# Rrm2 (Ribonucleoside-diphosphate reductase subunit M2), Mus musculus

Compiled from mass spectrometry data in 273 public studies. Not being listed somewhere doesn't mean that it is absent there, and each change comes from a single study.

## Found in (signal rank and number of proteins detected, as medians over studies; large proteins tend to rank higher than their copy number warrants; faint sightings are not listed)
• lung adenocarcinoma cells  #340 of 5500 (1 study)
• anterior presomitic mesoderm  #500 of 7500 (1 study)
• somites  #520 of 7500 (1 study)
• MutuDC cells  #520 of 6400 (1 study)
• head  #500 of 5800 (1 study)
• γδT17 cells  #530 of 6100 (1 study)
• posterior presomitic mesoderm  #590 of 7400 (1 study)
• muscle satellite cells  #440 of 2700 (1 study)
• Th2 cells  #770 of 7200 (2 studies, 680 to 860)
• blastocyst  #630 of 4200 (5 studies, 400 to 2600)
• late 2-cell embryo  #720 of 5200 (2 studies, 620 to 810)
• cytotoxic T cells  #830 of 6600 (5 studies, 670 to 850)
• retinal progenitor cells  #710 of 4700 (1 study)
• MH22a cells  #840 of 6300 (1 study)
• B16-F10 cells  #920 of 7400 (1 study)
• late 1-cell embryo  #790 of 5200 (2 studies, 640 to 940)
• T-cell blasts  #720 of 4100 (1 study)
• morula  #580 of 2400 (4 studies, 520 to 810)
• E0771 cells  #920 of 6000 (1 study)
• neural stem cells  #780 of 4000 (3 studies, 590 to 2800)
• MII oocytes  #890 of 5200 (3 studies, 690 to 1500)
• Pfa1 embryonic fibroblasts  #550 of 1900 (1 study)
• bone marrow pro/pre-B cells  #850 of 4200 (1 study)
• pancreatic cancer organoids  #940 of 5100 (1 study)
• 4-cell embryo  #740 of 3100 (2 studies, 690 to 780)
• spermatocytes  #1100 of 7000 (1 study)
• C2C12 cells  #1000 of 6100 (2 studies, 850 to 1200)
• blood progenitor cells  #1300 of 8300 (1 study)
• spinal cord neural stem cells  #1000 of 5400 (1 study)
• mammary tumor cells  #740 of 2700 (1 study)
• T cells  #1200 of 6800 (2 studies, 1000 to 1400)
• embryo  #1100 of 5400 (2 studies, 610 to 1500)
• activated T cells  #700 of 2300 (1 study)
• 8-cell embryo  #760 of 2400 (3 studies, 740 to 980)
• Ba/F3 cells  #1100 of 4900 (3 studies, 1000 to 1100)
• neuroblastoma tumor  #1400 of 8200 (2 studies, 850 to 2000)
• CT26 cells  #750 of 2100 (1 study)
• Pfa1 cells  #1100 of 4100 (1 study)
• gastruloids  #1200 of 5000 (1 study)
• embryonic stem cells  #1200 of 4900 (26 studies, middle half 790 to 1500)
• muscle stem cells  #1400 of 6900 (1 study)
• Hoxb8 progenitor cells  #1200 of 4800 (1 study)
• small cell lung cancer cells  #1300 of 5700 (1 study)
• activated CD4+ T cells  #1200 of 4600 (2 studies, 920 to 1500)
• bone marrow inflammatory monocytes  #1500 of 6700 (1 study)
• thymus  #1600 of 7800 (3 studies, 800 to 1700)
• MPC3 cells  #920 of 2500 (1 study)
• CLU177 cells  #1200 of 4100 (1 study)
• CD8+ T cells  #1500 of 6700 (14 studies, middle half 870 to 2200)
• CGR8 cells  #1400 of 6000 (1 study)
• B16 cells  #1400 of 5600 (1 study)
• J774A.1 cells  #1500 of 5900 (1 study)
• neocortex  #1400 of 5100 (1 study)
• embryonic fibroblasts  #1600 of 6400 (21 studies, middle half 1300 to 2100)
• pre-B cells  #1100 of 3000 (2 studies, 510 to 1700)
• BV-2 cells  #1600 of 6200 (3 studies, 1200 to 2500)
• spinal cord stem cell cultures  #1800 of 7700 (1 study)
• tail tendon  #980 of 2300 (1 study)
• lung tumor-derived cells  #870 of 1800 (1 study)
• CD4+ T cells  #1700 of 7100 (5 studies, 1300 to 5000)
• bone marrow-derived macrophages  #1600 of 6200 (6 studies, 1400 to 3000)
• cardiac outflow tract  #1700 of 6200 (1 study)
• fetal liver HSPCs  #1300 of 3800 (1 study)
• bone marrow  #1700 of 6200 (3 studies, 1600 to 2000)
• GT1-7 cells  #1300 of 3700 (1 study)
• lymph node T cells  #1800 of 7000 (1 study)
• embryo head  #1900 of 7400 (1 study)
• B cells  #2000 of 7500 (1 study)
• NIH-3T3 cells  #1700 of 5700 (3 studies, 900 to 3100)
• MEF cells  #1700 of 5100 (1 study)
• NCU10K cells  #1400 of 3600 (1 study)
• 1-cell embryo  #1200 of 2500 (1 study)
• AML12 cells  #1500 of 3700 (1 study)
• leukemia stem cells  #1900 of 6100 (2 studies, 1000 to 2700)
• hematopoietic progenitor cells  #2000 of 6600 (1 study)
• pericytes  #1700 of 5000 (1 study)
• 2-cell embryo  #1000 of 1800 (2 studies, 890 to 1200)
• oocytes and preimplantation embryos  #1200 of 2600 (1 study)
• pancreatic epithelial cells  #1800 of 5400 (1 study)
• neural progenitor cells  #1200 of 2400 (3 studies, 620 to 1200)
• KPK cells  #1500 of 3700 (1 study)
• N9 microglia  #2000 of 6300 (1 study)
• immortalized macrophages  #1800 of 4900 (1 study)
• reticulocytes  #1300 of 2500 (1 study)
• calvaria  #1800 of 4600 (1 study)
• NSC-34 cells  #2100 of 6300 (1 study)
• induced regulatory T cells  #1600 of 3800 (1 study)
• oocytes  #1600 of 3600 (2 studies, 1400 to 1700)
• tenocytes  #2100 of 6200 (1 study)
• activated splenocytes  #1900 of 5000 (1 study)
• pluripotent stem cells  #2300 of 7000 (1 study)
• Hoxb8-FL cells  #1400 of 2600 (1 study)
• ML-1 cells  #2300 of 7000 (1 study)
• AML cells  #2100 of 5600 (1 study)
• cortical astrocytes  #2400 of 6500 (1 study)
• mIMCD-3 cells  #2100 of 5100 (2 studies, 1700 to 2500)
• spleen  #2600 of 7800 (8 studies, middle half 1200 to 3700)
• pelvis  #2300 of 6100 (1 study)
• full-grown oocytes  #1900 of 3800 (2 studies, 1600 to 2200)
• forearm bone  #2400 of 6400 (1 study)
• colon epithelial cells  #2400 of 6200 (2 studies, 720 to 4100)
• Hepa 1-6 cells  #2400 of 6100 (2 studies, 2000 to 2900)
• femur  #2500 of 6200 (1 study)
• primary myoblasts  #2500 of 6000 (1 study)
• MIN6 cells  #2900 of 8300 (1 study)
• cortical cultures (Mus musculus with Human alphaherpesvirus 1)  #2100 of 4100 (1 study)
• bone marrow monocytes  #2100 of 4100 (1 study)
• activated B cells  #2900 of 7800 (2 studies, 1600 to 4200)
• RAW264.7 cells (Mus musculus with Streptococcus suis)  #1700 of 2800 (1 study)
• LM3 cells  #2600 of 5800 (1 study)
• spermatogonia  #2600 of 5900 (2 studies, 2200 to 3000)
• jejunum  #2500 of 5400 (3 studies, 2100 to 6200)
• cortical cultures  #2300 of 4200 (1 study)
• lung tumor  #2700 of 5500 (1 study)
• kidney medullary cells  #2300 of 4200 (1 study)
• granulosa cells  #2100 of 3200 (1 study)
• preCFU-E bone marrow progenitors  #2400 of 4400 (1 study)
• embryonic cerebral cortex  #2900 of 6200 (2 studies, 2600 to 3200)
• RAW264.7 cells  #2800 of 5500 (2 studies, 2500 to 3000)
• Hoxb8-derived macrophages  #2800 of 5100 (2 studies, 2800 to 2900)
• colon (Mus musculus with Citrobacter rodentium)  #2700 of 4700 (1 study)
• bone marrow neutrophils  #2400 of 3700 (2 studies, 2200 to 2600)
• lung  #3400 of 7100 (2 studies, 2000 to 4800)
• immortalized bone marrow-derived macrophages  #2900 of 5100 (3 studies, 2400 to 4300)
• iKras PDAC cells  #3000 of 5100 (1 study)
• ovary  #3500 of 6900 (2 studies, 3300 to 3700)
• KP-1 cells  #2500 of 3600 (1 study)
• pancreatic cancer cells  #3600 of 7100 (1 study)
• small intestine  #3500 of 6900 (1 study)
• kidney  #3700 of 7500 (2 studies, 1900 to 5500)
• Neuro-2a cells  #3700 of 7200 (2 studies, 2400 to 4900)
• testis  #4100 of 8900 (2 studies, 4000 to 4200)
• fibroblasts  #3500 of 6400 (2 studies, 2900 to 4100)
• BMA3.1A7 cells  #3200 of 5500 (1 study)
• Th17 cells  #3500 of 6000 (1 study)
• mini-oocytes  #3500 of 6000 (1 study)
• cortical neurons  #3300 of 5500 (3 studies, 3000 to 4700)
• bEnd.3 cells  #3300 of 5300 (2 studies, 2700 to 3900)
• intestinal organoids  #3400 of 5300 (2 studies, 3200 to 3600)
• heart  #3900 of 6800 (2 studies, 3400 to 4400)
• kidney glomerulus  #4800 of 8800 (1 study)
• mast cells  #4600 of 6600 (1 study)
• hippocampal neurons  #5400 of 8000 (1 study)
• hepatoma cells  #5600 of 8600 (1 study)
• intestine  #5500 of 8000 (1 study)
• IMG microglial cells  #5600 of 8100 (1 study)

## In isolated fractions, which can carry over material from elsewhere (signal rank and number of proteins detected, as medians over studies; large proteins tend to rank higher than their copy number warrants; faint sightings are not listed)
• C2C12 cells, cytoplasm  #820 of 6900 (1 study)
• embryonic stem cells, nucleus  #680 of 4200 (1 study)
• stem cells, chromatin  #750 of 4300 (1 study)
• T-cell blasts, T-cell immunological synaptosomes  #860 of 3300 (1 study)
• MH-S cells, extracellular vesicles  #980 of 4300 (1 study)
• T-cell blasts, exosomes  #890 of 3500 (1 study)
• bone marrow, cytoplasm  #1800 of 7300 (1 study)
• bone marrow, membranes  #2700 of 8900 (1 study)

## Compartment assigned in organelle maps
• cytosol  E14TG2a cells

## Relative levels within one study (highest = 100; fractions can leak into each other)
• blastocyst 100, morula 44, 2-cell embryo 24, metaphase II oocytes 18, down to 4-cell embryo 12
• thymus 100
• blastocyst 100, morula 76, 8-cell embryo 49, 4-cell embryo 45, down to late 1-cell embryo 35
• BV-2 cells 100, cultured microglia 2
• bone marrow 100, spleen 93, skeletal muscle 34, heart 30, down to brain 15
• paw skin 100
• fractions of neural stem cells: whole 100, cytosol 67, nucleus 19
• fractions of 4T1 cells: blebbisomes 100, motile vesicles 85, small extracellular vesicles 34, large extracellular vesicles 18, down to 2800 g pellet 10

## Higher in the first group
• CD19+ B cells sorted from lymph nodes of adult C57BL/6 mice; LPS and IL-4 (24 h) vs naive: 25× (n=3)
• B cells purified from lymph nodes of adult C57BL/6 mice; anti-CD40 (40 h) vs naive: quantified only in CD40 (n=3)
• B cells purified from lymph nodes of adult C57BL/6 mice; anti-CD40 + IL-4 (40 h) vs naive: quantified only in CD40 + IL-4 (n=3)
• B cells purified from lymph nodes of adult C57BL/6 mice; anti-IgM (40 h) vs naive: quantified only in IgM (n=3)
• B cells purified from lymph nodes of adult C57BL/6 mice; anti-IgM + anti-CD40 (40 h) vs naive: quantified only in IgM + CD40 (n=3); this study has 2 more such comparisons
• blastocysts from C57BL/6J female x PWK/PhJ male mice, cultured in vitro from 8-cell embryos vs full-grown oocytes of C57BL/6J female mice; blastocyst vs full-grown oocyte: 3.7× (n=2)
• C2C12 mouse myotubes; T-cadherin siRNA vs control siRNA: 2.3× (n=4)
• activated OT-1 CD8 T cells expanded in culture from mouse lymph nodes, fixed and sorted by cell cycle phase; late G1 (high phospho-Rb) vs G0/early G1 (low phospho-Rb): 5.7× (n=3)
• activated OT-1 CD8 T cells expanded in culture from mouse lymph nodes, fixed and sorted by cell cycle phase; S phase vs late G1 phase: 2.2× (n=3)
• activated OT-1 CD8 T cells expanded in culture from mouse lymph nodes, fixed and sorted by cell cycle phase; G2 and M phase vs late G1 phase: 2× (n=3)
• cortex of E15.5 mouse embryos; Yamanaka factor induction (i4F-NES) vs control: 1.8× (n=4)
• mouse embryonic stem cells (E14TG2a) differentiated towards epiblast-like cells; 24 h of epiblast-like cell induction vs untreated: 2.1× (n=4)
• mouse embryonic stem cells (E14TG2a) differentiated towards epiblast-like cells; 48 h of epiblast-like cell induction vs untreated: 1.7× (n=4)
• mouse E14 embryonic stem cells, fixed and sorted by cell cycle phase; S phase vs G1 phase: 4.7× (n=3)
• mouse E14 embryonic stem cells, fixed and sorted by cell cycle phase; G2 and M phase vs G1 phase: 5.7× (n=3)
• epiblast-like cells differentiated for 48 h from mouse J1 embryonic stem cells vs naive mouse J1 embryonic stem cells cultured in 2i/LIF; epiblast-like cells (48 h differentiation) vs naive embryonic stem cells, both wild type: 1.5× (n=3)
• organic phase (non-RNA-bound) protein fraction (OOPS) of mouse iKras pancreatic ductal adenocarcinoma cells; Kras G12D induction (doxycycline 24 h) vs uninduced: 3× (n=8)
• mouse iKras pancreatic ductal adenocarcinoma cells; Kras G12D induction (doxycycline 24 h) vs uninduced: 2.7× (n=2)
• immortalized adult-derived mouse microglial (IMG) cells; Kdm5b knockout pool vs wild type: 1.9× (n=3)
• immortalized bone-marrow-derived macrophages from mice; extracellular lipid IVa vs extracellular Kdo2-lipid A (1 ng/mL, 24 h): 2.4× (n=3)
• immortalized mouse macrophages with CRISPR MARCKS knockout; LPS (24 h) vs untreated, in MARCKS knockout cells: 1.5× (n=3)
• intestinal epithelial cells isolated from the colon of mice; wild-type Citrobacter rodentium infection vs uninfected: 2.1× (n=2)
• Lin-negative leukemia stem cells sorted from spleens of leukemic mice; Slc6a6 (TauT) knockout vs wild type: 1.7× (n=5)
• liver of mice; CDAHFD vs regular chow: 2.3× (n=6)
• liver of male C57BL/6 mice; CCl4 vs olive oil control: 3.3× (n=3)
• cytoplasmic fraction of livers from 3-month-old C57BL/6 mice; hepatocyte-specific Atg7 knockout vs control: 7.8×
• mouse MBEC4 brain microvascular endothelial cells; low arginine vs normal arginine medium, both with DMSO: 2.1× (n=3)
• mouse MBEC4 brain microvascular endothelial cells; low arginine vs normal arginine medium, both with GCN2iB: 2.3× (n=3)
• mouse oocytes and pre-implantation embryos, zona pellucida removed; morula vs 8-cell embryo: 3× (n=2)
• naive CD4+ T cells purified from spleens of mice; 24 h activation with anti-CD3/CD28 vs resting, young mice: quantified only in young activated (n=3)
• NIH3T3 mouse fibroblast stable clones expressing human Erk1; Erk1 R84S vs wild-type Erk1, day 3: 1.8× (n=3)
• mouse NIH3T3 fibroblasts, fixed and sorted by cell cycle phase; S phase vs G1 phase: 10× (n=4)
• mouse NIH3T3 fibroblasts, fixed and sorted by cell cycle phase; G2 and M phase vs G1 phase: 8× (n=4)
• cultured NG2-positive pericytes from mouse skin; siRNA knockdown vs negative control siRNA: 1.6× (n=3)
• preosteoclasts derived from mouse bone marrow cells cultured with M-CSF; RANKL vs no RANKL, both with M-CSF and arginine: 2.4× (n=4)
• right ventricle of mice; Pkp2 conditional knockout vs control: 1.5× (n=5)
• flow-sorted splenic CD4+ T cells from Plasmodium chabaudi-infected mice at day 6 of infection; activated (CD11a-positive) vs control (CD11a-negative) CD4+ T cells, in wild-type mice: quantified only in WT activated (n=3)
• flow-sorted splenic CD4+ T cells from Plasmodium chabaudi-infected mice at day 6 of infection; activated (CD11a-positive) vs control (CD11a-negative) CD4+ T cells, in P2rx7 knockout mice: quantified only in P2rx7-/- activated (n=3)

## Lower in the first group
• splenic B cells from Cd23-cre mice activated for 24 h on CD40L-expressing feeder cells with IL-4; Eif4a1 knockout vs wild type: 9.3× (n=3)
• splenic follicular B cells from mice, sorted and activated in culture with anti-IgM and IL-4 for 24 h; Myc knockout vs control: 2.1× (n=3)
• primary B cells from mouse lymph nodes, activated in culture; rapamycin vs no rapamycin, both with anti-IgM + anti-CD40 + IL-4: 20× (n=3)
• primary B cells from mouse lymph nodes; MYCi361 vs untreated, both activated: 12× (n=3)
• splenic CD23+ B cells from mice, purified and stimulated in vitro; TLR9 ligand added vs none, in wild-type B cells stimulated with anti-IgM and anti-CD40: 1.4× (n=4)
• splenic CD23+ B cells from mice, purified and stimulated in vitro; TLR9 ligand added vs none, in Rock1 knockout B cells stimulated with anti-IgM and anti-CD40: 1.6× (n=4)
• mouse Ba/F3 cells expressing FLT3-ITD with the insertion in the tyrosine kinase domain; quizartinib (24 h) vs untreated: 9.2× (n=4)
• mouse brain endothelial bEnd.3 cells; 5 uM corticosterone (24 h) vs medium control: 2.2× (n=5)
• single pre-implantation mouse embryos; mTOR inhibitor (2 days) vs normal E4.5: 1.7× (n=5)
• single pre-implantation mouse embryos; mTOR inhibitor (5 days) vs normal E4.5: 1.8× (n=4)
• tibial bone marrow of adult male C57BL/6JCrl mice; adenine-induced chronic kidney disease vs control diet, both vehicle-treated: 1.7× (n=5)
• membrane fraction of bone marrow cells from INR leukemic mice co-cultured with bone marrow endothelial cells; Compound 27 Elovl1 inhibitor (7 days) vs vehicle: 2.2× (n=3)
• C2C12 mouse myoblast cells; Zbed6 knockout vs wild type: 2.1×
• cultured Kras-driven mouse cancer cells (PMXS vector control line); 24 h starvation vs untreated: 1.6× (n=3)
• CD8+ T cells from wild-type mice; Foxk1 knockout vs wild type, CD3/CD28 stimulation for 24 h: 1.6× (n=4)
• cultured mouse cells with mutant ZNG1 vs cultured mouse cells with wild-type ZNG1; ZNG1 mutant vs wild type, both with Beng50: 11× (n=4)
• mouse embryonic fibroblasts and early iPSC colonies during reprogramming with Yamanaka factors; CYLD-deficient vs wild-type, day 3 of reprogramming: 2× (n=3)
• mouse embryonic fibroblasts and early iPSC colonies during reprogramming with Yamanaka factors; CYLD-deficient vs wild-type, day 4 of reprogramming: 1.5× (n=3)
• mouse E14 embryonic stem cells; mTOR inhibitor (48 h) vs untreated: 1.6× (n=3)
• mouse EPP2 pancreatic cancer cells with doxycycline-induced Cas9; 50 nM rapamycin (40 h) vs DMSO in Ctu1 knockout cells: 1.7× (n=5)
• mouse EPP2 pancreatic cancer cells with doxycycline-induced Cas9; 50 nM rapamycin (40 h) vs DMSO in Elp3 knockout cells: 1.8× (n=5)
• mouse HL-1 cardiomyocyte cells; hypoxia (10% O2) 48 h vs normoxia: 5.9× (n=3)
• neutrophils differentiated from mouse Hoxb8 cells for 4 days vs mouse Hoxb8 cell-derived progenitors, before differentiation; day 4 neutrophils vs day 0 progenitors, control cells: 18× (n=3)
• immortalised bone marrow-derived macrophages (iBMDM) from mice, control sgRNA; LPS (6 h) vs untreated: 1.6× (n=4)
• immortalized bone-marrow-derived macrophages from mice; transfected Kdo2-lipid A (1 ng/mL, 24 h) vs untreated: 2.1× (n=3)
• mini-gut organoids grown from mouse Lgr5+ intestinal stem cells in Matrigel; differentiated enterocyte-like state (Wnt inhibition with IWP-2) vs crypt-like state (Wnt stimulation with CHIR99021): 5.4× (n=3)
• mini-gut organoids grown in Matrigel from mouse Lgr5+ intestinal stem cells; differentiated (Wnt inhibition, IWP-2) vs crypt-like (Wnt stimulation, CHIR99021): 5.3× (n=3)
• J774.2 mouse macrophage cells; Mycobacterium tuberculosis infection (MOI 5, 24 h) vs uninfected: 3.5× (n=3)
• cultured mouse keratinocytes co-cultured with dermal fibroblasts; Foxn1 overexpression vs GFP control, both in normoxia: 2.9×
• cultured mouse keratinocytes co-cultured with dermal fibroblasts; Foxn1 overexpression vs GFP control, both in hypoxia: 3.5×
• kidney of C57BL/6J mice; 4 weeks vs 1 week of age: 3.4× (n=10)
• liver of male C57BL/6 mice; NPLC0393 vs no NPLC0393, both with CCl4: 3.3× (n=3)
• cytoplasmic fraction of livers from 3-month-old C57BL/6 mice; p62 T352A knock-in vs p62 wild type, both with hepatocyte Atg7 knockout: 11×
• quiescent primary lung fibroblasts from mice, grown to confluence in culture; 450 mOsm/l medium vs 350 mOsm/l control, both at 37 °C: 2.5× (n=2)
• mouse lung tumor-derived cells expressing Eml4-Alk variant 1; lorlatinib vs DMSO: 1.8× (n=4)
• mouse lung tumor-derived cells expressing Eml4-Alk variant 3; lorlatinib vs DMSO: 2.6× (n=4)
• mouse macrophages in culture; Neisseria OMVs (50 µg/mL, 24 h) vs PBS: 25× (n=3)
• mouse embryonic fibroblast (MEF) cells; osmotic stress (sucrose 450 mosm/L, 24 h) vs control medium, both mock transfected: 2× (n=5)
• mouse embryonic fibroblast (MEF) cells; osmotic stress (sucrose 450 mosm/L, 24 h) vs control medium, both Bpgm knockdown: 1.8× (n=5)
• oocyte-like cells (mini-oocytes) induced in culture from mouse embryonic stem cells vs fully grown oocytes collected from ovaries of mice; 4F mini-oocytes (day 21) vs in vivo fully grown oocytes: 2.3× (n=3)
• oocyte-like cells (mini-oocytes) induced in culture from mouse embryonic stem cells vs fully grown oocytes collected from ovaries of mice; 8F mini-oocytes (day 21) vs in vivo fully grown oocytes: 2.8× (n=3)
• MutuDC dendritic cell line from mouse; CpG vs mock: 2.9× (n=3)
• neocortex lysate of CD-1 mice; E15.5 vs E14: 3.6× (n=3)
• NIH3T3 mouse fibroblast stable clones expressing human Erk1; day 3 vs day 1 after plating, wild-type Erk1: 3× (n=3)
• NIH3T3 mouse fibroblast stable clones expressing human Erk1; day 3 vs day 1 after plating, Erk1 R84S: 2× (n=3)
• NIH3T3 mouse fibroblast stable clones expressing human Erk1; day 3 vs day 1 after plating, Erk1 R84H: 2.3× (n=3)
• mouse RAW264.7 macrophage cell line; IFN-γ and LPS (24 h) vs untreated: 10× (n=3, technical repeats)
• sorted male germ cells from mouse testis; zygotene vs leptotene spermatocytes: 3× (n=3)
• sorted male germ cells from mouse testis; early pachytene vs zygotene spermatocytes: 4.9× (n=3)
• in vitro cultured undifferentiated spermatogonia from mouse testis; retinoic acid (36 h) vs untreated: 1.5× (n=3)
• spleen of C57BL/6J mice; 4 weeks vs 1 week of age: 2.7× (n=10)
• spleen of C57BL/6J mice; 8 weeks vs 4 weeks of age: 3.9× (n=10)
• splenic B cells from adult C57BL/6J mice; fluvastatin pre-treatment vs none, both LPS + IL-4 in normal medium: 1.5× (n=4)
• in vitro-expanded IL-17-producing γδ T cells from mouse lymph nodes; IL-1β and IL-23 (psoriatic) vs IL-7 alone (homeostatic): 1.5× (n=12)

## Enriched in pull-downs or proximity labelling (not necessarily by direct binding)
• anti-FLAG pull-downs from Atg7 knockout mouse embryonic fibroblasts; ATG7(2) pull-down vs empty vector pull-down: 2.8× (n=3)
• anti-KLF5 and control IgG immunoprecipitations from mouse E14 embryonic stem cells; KLF5 antibody pull-down vs IgG control: 13× (n=3)
• anti-KLF5 and control IgG immunoprecipitations from mouse trophoblast stem cells; KLF5 antibody pull-down vs IgG control: 23× (n=3)

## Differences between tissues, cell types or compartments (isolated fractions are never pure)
• extracellular vesicles from mouse 4T1 breast cancer cells; MoVes vs small EVs: 2.8× higher (n=3)
• extracellular vesicles from mouse 4T1 breast cancer cells; MoVes vs large EVs: 4.2× higher (n=3)
• Mus musculus bone marrow monocytes; CD11b-high vs CD11b-low precursors, both from control mice: 2.4× lower (n=4)
• mouse neural stem cells; nucleus vs whole cell input: 4.9× lower (n=4)
• mouse neural stem cells; nucleus vs cytosol: 3.5× lower (n=4)
• Mus musculus; pDC vs cDC2: 8.7× lower (n=4)
• Mus musculus T-cell blasts; exosomes vs parental cell lysate: 3.5× lower (n=3)
• Mus musculus; thymus vs spleen: quantified only in thymus (n=3)

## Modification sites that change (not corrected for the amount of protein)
• S20 phosphorylation (P11157): 3T3-L1 adipocytes differentiated in culture from fibroblasts; BCNU and auranofin (2 h) vs untreated, both stimulated with insulin: 2.1× lower (n=4)
• S20 phosphorylation (P11157): mouse 3T3-L1 adipocytes differentiated in culture; TNF vs untreated, both insulin-stimulated: 3.4× higher (n=4)
• S20 phosphorylation (P11157): mouse 3T3-L1 adipocytes differentiated in culture; TNF vs untreated, both unstimulated: 4.4× higher (n=4)
• S20 phosphorylation (P11157): mouse Ba/F3 pro-B cells expressing JAK2 V617F; MEK inhibitor vs DMSO: 2.5× lower (n=4)
• S20 phosphorylation (P11157): mouse Ba/F3 cells expressing FLT3-ITD with the insertion in the juxtamembrane domain; quizartinib (24 h) vs untreated: 4.1× lower (n=4)
• S20 phosphorylation (P11157): mouse embryonic stem cells (E14TG2a) differentiated towards epiblast-like cells; 72 h of epiblast-like cell induction vs untreated: 3.5× lower (n=4)
• S20 phosphorylation (P11157): liver of mice undergoing partial hepatectomy; 48 h after partial hepatectomy vs before (0 h): 96× higher (n=2)
• S20 phosphorylation (P11157): quiescent primary lung fibroblasts from mice, grown to confluence in culture; 450 mOsm/l medium vs 350 mOsm/l control, both at 37 °C: 1.7× lower (n=2)
• S20 phosphorylation (P11157): mouse NIH3T3 cell clones stably expressing human Erk1; day 3 vs day 1 after plating, wild-type Erk1: 4.2× lower (n=3)
• S20 phosphorylation (P11157): mouse NIH3T3 cell clones stably expressing human Erk1; day 3 vs day 1 after plating, Erk1 R84H: 6.5× lower (n=3)
• S20 phosphorylation (P11157): mouse NIH3T3 cell clones stably expressing human Erk1; day 3 vs day 1 after plating, Erk1 R84S: 2.5× lower (n=3)
• S20 phosphorylation (P11157): mouse NIH3T3 cell clones stably expressing human Erk1; BVD-523 vs no inhibitor, Erk1 R84S, day 3: 3.7× lower (n=3)
• S20 phosphorylation (P11157): mouse NMuMG mammary epithelial cells stably expressing the indicated construct; full-length Fgfr2 overexpression vs GFP: 1.7× lower (n=4)
• S20 phosphorylation (P11157): mouse NMuMG mammary epithelial cells stably expressing the indicated construct; Fgfr2 lacking exon 18 overexpression vs GFP: 1.9× lower (n=4)
• S55 phosphorylation (P11157): ULK1/ULK2 double knockout mouse embryonic fibroblasts; HBSS starvation (1 h) vs fed DMEM, in ULK1-re-expressing cells: 2.9× lower (n=5)
• T33 phosphorylation (P11157): mouse Ba/F3 pro-B cells expressing JAK2; EPO vs untreated, wild-type JAK2: 7.6× higher (n=4)
• T33 phosphorylation (P11157): mouse Ba/F3 pro-B cells expressing JAK2; ruxolitinib and EPO vs EPO alone, wild-type JAK2: 2.1× lower (n=4)
• T33 phosphorylation (P11157): mouse Ba/F3 cells expressing FLT3-ITD with the insertion in the juxtamembrane domain; quizartinib (24 h) vs untreated: 3.7× lower (n=4)
• T33 phosphorylation (P11157): mouse Ba/F3 cells expressing FLT3-ITD with the insertion in the tyrosine kinase domain; quizartinib (24 h) vs untreated: 4.2× lower (n=4)
• T33 phosphorylation (P11157): ULK1/ULK2 double knockout mouse embryonic fibroblasts; HBSS starvation (1 h) vs fed DMEM, in ULK1-re-expressing cells: 2.1× lower (n=5)
• T33 phosphorylation (P11157): mouse embryonic stem cells grown in SILAC medium; etoposide (0.5 µM, 4 h) vs untreated: 6.7× lower (n=2)
• T33 phosphorylation (P11157): mouse NIH3T3 cell clones stably expressing human Erk1; day 3 vs day 1 after plating, Erk1 R84S: 4.4× lower (n=3)